PF3D7_1124800 Ribosome biogenesis regulatory protein, Plasmodium falciparum

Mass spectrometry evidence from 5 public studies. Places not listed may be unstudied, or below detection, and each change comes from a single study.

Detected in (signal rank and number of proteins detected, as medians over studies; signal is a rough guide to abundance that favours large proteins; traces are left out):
- asexual blood stage (Plasmodium falciparum with Homo sapiens): no. 980 of 5900 (1 study)
- gametocytes: no. 880 of 4300 (1 study)
- cultured cells (Plasmodium falciparum with Homo sapiens): no. 760 of 2500 (1 study)
- cultured cells: no. 1400 of 3800 (2 studies, 780 to 2100)
- stage V gametocytes: no. 1400 of 2300 (1 study)